## PDPK1 (3-phosphoinositide-dependent protein kinase 1) in Macaca fascicularis [A0A7N9DCB4]

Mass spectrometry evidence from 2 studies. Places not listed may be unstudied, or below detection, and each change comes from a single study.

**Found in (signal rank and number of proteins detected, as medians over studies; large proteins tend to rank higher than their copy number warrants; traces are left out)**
• spinal cord [no. 1900 of 5200 (1 study)]
• cerebral cortex [no. 2300 of 5300 (1 study)]

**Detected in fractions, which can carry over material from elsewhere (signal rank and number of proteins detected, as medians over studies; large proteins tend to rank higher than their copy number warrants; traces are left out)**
• cerebral cortex, synaptosomes [no. 2200 of 7900 (1 study)]